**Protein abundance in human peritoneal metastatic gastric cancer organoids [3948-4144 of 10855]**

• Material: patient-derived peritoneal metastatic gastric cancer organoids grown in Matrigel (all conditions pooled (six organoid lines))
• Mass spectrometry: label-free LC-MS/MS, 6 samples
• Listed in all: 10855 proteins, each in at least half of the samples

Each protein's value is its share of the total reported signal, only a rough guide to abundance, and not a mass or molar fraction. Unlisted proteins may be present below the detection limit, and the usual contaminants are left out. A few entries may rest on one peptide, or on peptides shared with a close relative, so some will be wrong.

| Symbol | Description | Abundance (ppm) | Detected in |
| --- | --- | --- | --- |
| POP7 | Ribonuclease P protein subunit p20 | 32 | 6/6 |
| POLD3 | DNA polymerase delta subunit 3 | 32 | 6/6 |
| SPNS1 | Protein spinster homolog 1 | 32 | 6/6 |
| GSTZ1 | Maleylacetoacetate isomerase | 32 | 6/6 |
| NUDT12 | NAD-capped RNA hydrolase NUDT12 | 32 | 6/6 |
| ICAM5 | Intercellular adhesion molecule 5 | 32 | 6/6 |
| ATP2B4 | Plasma membrane calcium-transporting ATPase 4 | 32 | 6/6 |
| TBC1D23 | TBC1 domain family member 23 | 32 | 6/6 |
| GGCX | Vitamin K-dependent gamma-carboxylase | 32 | 6/6 |
| YEATS2 | YEATS domain-containing protein 2 | 32 | 6/6 |
| NDUFV3 | NADH dehydrogenase [ubiquinone] flavoprotein 3, mitochondrial | 32 | 6/6 |
| GRAMD4 | GRAM domain-containing protein 4 | 32 | 6/6 |
| MTHFS | 5-formyltetrahydrofolate cyclo-ligase | 32 | 6/6 |
| FRMD8 | FERM domain-containing protein 8 | 32 | 6/6 |
| MLKL | Mixed lineage kinase domain-like protein | 32 | 6/6 |
| STK38 | Serine/threonine-protein kinase 38 | 32 | 6/6 |
| UBE2T | Ubiquitin-conjugating enzyme E2 T | 32 | 6/6 |
| AARSD1 | Alanyl-tRNA editing protein Aarsd1 | 32 | 6/6 |
| TMEM63B | Mechanosensitive cation channel TMEM63B | 32 | 6/6 |
| ZNRD2 | Protein ZNRD2 | 32 | 6/6 |
| SRPK2 | SRSF protein kinase 2 | 32 | 6/6 |
| COL1A1 | Collagen alpha-1(I) chain | 32 | 6/6 |
| TRMT61B | tRNA (adenine(58)-N(1))-methyltransferase, mitochondrial | 32 | 6/6 |
| TRMT6 | tRNA (adenine(58)-N(1))-methyltransferase non-catalytic subunit TRM6 | 31 | 6/6 |
| CNNM3 | Metal transporter CNNM3 | 31 | 6/6 |
| NELFE | Negative elongation factor E | 31 | 6/6 |
| GALNT14 | Polypeptide N-acetylgalactosaminyltransferase 14 | 31 | 6/6 |
| FAM20B | Glycosaminoglycan xylosylkinase | 31 | 6/6 |
| ZNF714 | Zinc finger protein 714 | 31 | 5/6 |
| COL4A6 | Collagen alpha-6(IV) chain | 31 | 6/6 |
| VPS18 | Vacuolar protein sorting-associated protein 18 homolog | 31 | 6/6 |
| BCKDK | Branched-chain alpha-ketoacid dehydrogenase kinase | 31 | 6/6 |
| TAX1BP3 | Tax1-binding protein 3 | 31 | 6/6 |
| SUGP2 | SURP and G-patch domain-containing protein 2 | 31 | 6/6 |
| PPIL4 | Peptidyl-prolyl cis-trans isomerase-like 4 | 31 | 6/6 |
| SELENOO | Protein adenylyltransferase SelO, mitochondrial | 31 | 6/6 |
| IER3IP1 | Immediate early response 3-interacting protein 1 | 31 | 6/6 |
| KPNA5 | Importin subunit alpha-6 | 31 | 6/6 |
| DENND2D | DENN domain-containing protein 2D | 31 | 6/6 |
| LGALSL | Galectin-related protein | 31 | 6/6 |
| CDC42EP4 | Cdc42 effector protein 4 | 31 | 6/6 |
| SNX4 | Sorting nexin-4 | 31 | 6/6 |
| CHCHD1 | Small ribosomal subunit protein mS37 | 31 | 6/6 |
| RADX | RPA-related protein RADX | 31 | 5/6 |
| SCAMP1 | Secretory carrier-associated membrane protein 1 | 31 | 6/6 |
| ATP4A | Potassium-transporting ATPase alpha chain 1 | 31 | 6/6 |
| CCDC90B | Coiled-coil domain-containing protein 90B, mitochondrial | 31 | 6/6 |
| ABHD2 | Monoacylglycerol lipase ABHD2 | 31 | 6/6 |
| PPP2R1B | Serine/threonine-protein phosphatase 2A 65 kDa regulatory subunit A beta isoform | 31 | 6/6 |
| NHLRC3 | NHL repeat-containing protein 3 | 31 | 6/6 |
| XRRA1 | X-ray radiation resistance-associated protein 1 | 31 | 6/6 |
| ARMH3 | Armadillo-like helical domain-containing protein 3 | 31 | 6/6 |
| CHD1L | Chromodomain-helicase-DNA-binding protein 1-like | 31 | 6/6 |
| GLT8D1 | Glycosyltransferase 8 domain-containing protein 1 | 31 | 6/6 |
| CCNT1 | Cyclin-T1 | 31 | 6/6 |
| WDR55 | WD repeat-containing protein 55 | 31 | 6/6 |
| TRIM29 | Tripartite motif-containing protein 29 | 31 | 5/6 |
| MINPP1 | Multiple inositol polyphosphate phosphatase 1 | 31 | 6/6 |
| GATAD2B | Transcriptional repressor p66-beta | 31 | 6/6 |
| PHIP | PH-interacting protein | 31 | 6/6 |
| TMF1 | TATA element modulatory factor | 31 | 6/6 |
| MED14 | Mediator of RNA polymerase II transcription subunit 14 | 31 | 6/6 |
| FAF1 | FAS-associated factor 1 | 31 | 6/6 |
| RNF2 | E3 ubiquitin-protein ligase RING2 | 31 | 6/6 |
| GPRC5C | G-protein coupled receptor family C group 5 member C | 31 | 6/6 |
| CASP8 | Caspase-8 | 31 | 6/6 |
| UBQLN2 | Ubiquilin-2 | 31 | 6/6 |
| HOOK1 | Protein Hook homolog 1 | 31 | 6/6 |
| FNTA | Protein farnesyltransferase/geranylgeranyltransferase type-1 subunit alpha | 31 | 6/6 |
| SLC39A5 | Zinc transporter ZIP5 | 31 | 3/6 |
| WASH6P | WAS protein family homolog 6 | 31 | 6/6 |
| PRXL2B | Prostamide/prostaglandin F synthase | 31 | 6/6 |
| MON2 | Protein MON2 homolog | 31 | 6/6 |
| FNDC3A | Fibronectin type-III domain-containing protein 3A | 31 | 6/6 |
| LRRC1 | Leucine-rich repeat-containing protein 1 | 31 | 6/6 |
| RING1 | E3 ubiquitin-protein ligase RING1 | 31 | 6/6 |
| CDC42EP1 | Cdc42 effector protein 1 | 31 | 6/6 |
| AGFG2 | Arf-GAP domain and FG repeat-containing protein 2 | 31 | 6/6 |
| SLC17A5 | Sialin | 31 | 6/6 |
| UBL4A | Ubiquitin-like protein 4A | 31 | 6/6 |
| KRTCAP2 | Dolichyl-diphosphooligosaccharide--protein glycosyltransferase subunit KCP2 | 31 | 6/6 |
| CIAO2A | Cytosolic iron-sulfur assembly component 2A | 31 | 6/6 |
| MRPL42 | Large ribosomal subunit protein mL42 | 31 | 6/6 |
| EPS8L1 | Epidermal growth factor receptor kinase substrate 8-like protein 1 | 31 | 6/6 |
| FBXO3 | F-box only protein 3 | 31 | 6/6 |
| PPFIA1 | Liprin-alpha-1 | 31 | 6/6 |
| LAGE3 | EKC/KEOPS complex subunit LAGE3 | 31 | 6/6 |
| NBN | Nibrin | 31 | 6/6 |
| NDUFB8 | NADH dehydrogenase [ubiquinone] 1 beta subcomplex subunit 8, mitochondrial | 31 | 6/6 |
| QRSL1 | Glutamyl-tRNA(Gln) amidotransferase subunit A, mitochondrial | 31 | 6/6 |
| FBXO2 | F-box only protein 2 | 31 | 6/6 |
| NADSYN1 | Glutamine-dependent NAD(+) synthetase | 31 | 6/6 |
| URGCP | Up-regulator of cell proliferation | 31 | 6/6 |
| MIA | Melanoma-derived growth regulatory protein | 31 | 6/6 |
| TMEM209 | Transmembrane protein 209 | 31 | 6/6 |
| BCL10 | B-cell lymphoma/leukemia 10 | 31 | 6/6 |
| ANO10 | Anoctamin-10 | 31 | 6/6 |
| TRAPPC5 | Trafficking protein particle complex subunit 5 | 31 | 6/6 |
| TACC1 | Transforming acidic coiled-coil-containing protein 1 | 31 | 6/6 |
| TMEM104 | Transmembrane protein 104 | 31 | 6/6 |
| TRMU | Mitochondrial tRNA-specific 2-thiouridylase 1 | 31 | 6/6 |
| TMEM9B | Transmembrane protein 9B | 31 | 6/6 |
| WAPL | Wings apart-like protein homolog | 31 | 6/6 |
| PDK1 | [Pyruvate dehydrogenase (acetyl-transferring)] kinase isozyme 1, mitochondrial | 30 | 6/6 |
| ATG3 | Ubiquitin-like-conjugating enzyme ATG3 | 30 | 6/6 |
| ARIH1 | E3 ubiquitin-protein ligase ARIH1 | 30 | 6/6 |
| TRMT1L | tRNA (guanine(27)-N(2))-dimethyltransferase | 30 | 6/6 |
| RIC8A | Chaperone Ric-8A | 30 | 6/6 |
| TOE1 | Target of EGR1 protein 1 | 30 | 6/6 |
| WDFY1 | WD repeat and FYVE domain-containing protein 1 | 30 | 6/6 |
| WTAP | Pre-mRNA-splicing regulator WTAP | 30 | 6/6 |
| BSDC1 | BSD domain-containing protein 1 | 30 | 6/6 |
| TSPAN6 | Tetraspanin-6 | 30 | 6/6 |
| SDR39U1 | Epimerase family protein SDR39U1 | 30 | 6/6 |
| RNF5 | E3 ubiquitin-protein ligase RNF5 | 30 | 6/6 |
| HMGCR | 3-hydroxy-3-methylglutaryl-coenzyme A reductase | 30 | 6/6 |
| PPP2R5E | Serine/threonine-protein phosphatase 2A 56 kDa regulatory subunit epsilon isoform | 30 | 6/6 |
| C2CD5 | C2 domain-containing protein 5 | 30 | 6/6 |
| SLMAP | Sarcolemmal membrane-associated protein | 30 | 6/6 |
| MFGE8 | Lactadherin | 30 | 6/6 |
| DNAJA4 | DnaJ homolog subfamily A member 4 | 30 | 6/6 |
| MTMR8 | Phosphatidylinositol-3,5-bisphosphate 3-phosphatase MTMR8 | 30 | 6/6 |
| TMC4 | Voltage-gated chloride channel TMC4 | 30 | 6/6 |
| SHPK | Sedoheptulokinase | 30 | 6/6 |
| MAN1A2 | Mannosyl-oligosaccharide 1,2-alpha-mannosidase IB | 30 | 6/6 |
| DICER1 | Endoribonuclease Dicer | 30 | 6/6 |
| EEA1 | Early endosome antigen 1 | 30 | 6/6 |
| CLCN7 | H(+)/Cl(-) exchange transporter 7 | 30 | 6/6 |
| IMPDH1 | Inosine-5'-monophosphate dehydrogenase 1 | 30 | 6/6 |
| MLF2 | Myeloid leukemia factor 2 | 30 | 6/6 |
| ATAD2 | ATPase family AAA domain-containing protein 2 | 30 | 6/6 |
| SLX9 | Ribosome biogenesis protein SLX9 homolog | 30 | 6/6 |
| WRNIP1 | ATPase WRNIP1 | 30 | 6/6 |
| MBD2 | Methyl-CpG-binding domain protein 2 | 30 | 6/6 |
| LRATD2 | Protein LRATD2 | 30 | 6/6 |
| SDC1 | Syndecan-1 | 30 | 6/6 |
| MED1 | Mediator of RNA polymerase II transcription subunit 1 | 30 | 6/6 |
| UBE2J1 | Ubiquitin-conjugating enzyme E2 J1 | 30 | 6/6 |
| NCAM1 | Neural cell adhesion molecule 1 | 30 | 6/6 |
| UNC93B1 | Protein unc-93 homolog B1 | 30 | 6/6 |
| SLC9A1 | Sodium/hydrogen exchanger 1 | 30 | 6/6 |
| JUND | Transcription factor JunD | 30 | 6/6 |
| ACSF2 | Medium-chain acyl-CoA ligase ACSF2, mitochondrial | 30 | 6/6 |
| MST1R | Macrophage-stimulating protein receptor | 30 | 6/6 |
| GEMIN8 | Gem-associated protein 8 | 30 | 6/6 |
| CASP4 | Caspase-4 | 30 | 6/6 |
| VPS53 | Vacuolar protein sorting-associated protein 53 homolog | 30 | 6/6 |
| ENO2 | Gamma-enolase | 30 | 6/6 |
| B4GAT1 | Beta-1,4-glucuronyltransferase 1 | 30 | 6/6 |
| MAN2B1 | Lysosomal alpha-mannosidase | 30 | 6/6 |
| STX18 | Syntaxin-18 | 30 | 6/6 |
| EDEM3 | ER degradation-enhancing alpha-mannosidase-like protein 3 | 30 | 6/6 |
| POLR1F | DNA-directed RNA polymerase I subunit RPA43 | 30 | 6/6 |
| RHBDF1 | Inactive rhomboid protein 1 | 30 | 6/6 |
| ANAPC7 | Anaphase-promoting complex subunit 7 | 30 | 6/6 |
| MMS19 | MMS19 nucleotide excision repair protein homolog | 30 | 6/6 |
| WASHC4 | WASH complex subunit 4 | 30 | 6/6 |
| TMPRSS2 | Transmembrane protease serine 2 | 30 | 5/6 |
| NUDT16 | U8 snoRNA-decapping enzyme | 30 | 6/6 |
| RBM26 | RNA-binding protein 26 | 30 | 6/6 |
| PNPLA6 | Patatin-like phospholipase domain-containing protein 6 | 30 | 6/6 |
| YIPF5 | Protein YIPF5 | 30 | 6/6 |
| DDA1 | DET1- and DDB1-associated protein 1 | 30 | 6/6 |
| SNIP1 | Smad nuclear-interacting protein 1 | 30 | 6/6 |
| SPATC1L | Speriolin-like protein | 30 | 6/6 |
| LRCH4 | Leucine-rich repeat and calponin homology domain-containing protein 4 | 30 | 6/6 |
| DZIP1L | Cilium assembly protein DZIP1L | 30 | 6/6 |
| NFYB | Nuclear transcription factor Y subunit beta | 30 | 6/6 |
| METTL13 | eEF1A lysine and N-terminal methyltransferase | 30 | 6/6 |
| UAP1 | UDP-N-acetylhexosamine pyrophosphorylase | 30 | 6/6 |
| RAC2 | Ras-related C3 botulinum toxin substrate 2 | 30 | 5/6 |
| COMP | Cartilage oligomeric matrix protein | 30 | 6/6 |
| QRICH1 | Transcriptional regulator QRICH1 | 30 | 6/6 |
| TBC1D10A | TBC1 domain family member 10A | 30 | 6/6 |
| ORC3 | Origin recognition complex subunit 3 | 30 | 6/6 |
| MTG2 | Mitochondrial ribosome-associated GTPase 2 | 30 | 6/6 |
| EMC6 | ER membrane protein complex subunit 6 | 30 | 6/6 |
| BRD2 | Bromodomain-containing protein 2 | 30 | 6/6 |
| PRCP | Lysosomal Pro-X carboxypeptidase | 30 | 6/6 |
| PSMG3 | Proteasome assembly chaperone 3 | 30 | 6/6 |
| SPRY2 | Protein sprouty homolog 2 | 30 | 6/6 |
| STAMBP | STAM-binding protein | 30 | 6/6 |
| DNAJB12 | DnaJ homolog subfamily B member 12 | 30 | 6/6 |
| OMA1 | Metalloendopeptidase OMA1, mitochondrial | 30 | 6/6 |
| MSTO1 | Protein misato homolog 1 | 30 | 6/6 |
| GAREM1 | GRB2-associated and regulator of MAPK protein 1 | 30 | 6/6 |
| UBE2S | Ubiquitin-conjugating enzyme E2 S | 30 | 6/6 |
| PDLIM2 | PDZ and LIM domain protein 2 | 30 | 6/6 |
| CAMSAP3 | Calmodulin-regulated spectrin-associated protein 3 | 30 | 6/6 |
| SENP3 | Sentrin-specific protease 3 | 30 | 6/6 |
| NEMF | Ribosome quality control complex subunit NEMF | 30 | 6/6 |
| AOC1 | Diamine oxidase [copper-containing] | 30 | 6/6 |
| GCAT | 2-amino-3-ketobutyrate coenzyme A ligase, mitochondrial | 30 | 6/6 |
| COG7 | Conserved oligomeric Golgi complex subunit 7 | 30 | 6/6 |
| DYNLT1 | Dynein light chain Tctex-type 1 | 29 | 6/6 |
| DUSP23 | Dual specificity protein phosphatase 23 | 29 | 5/6 |
| DHODH | Dihydroorotate dehydrogenase (quinone), mitochondrial | 29 | 6/6 |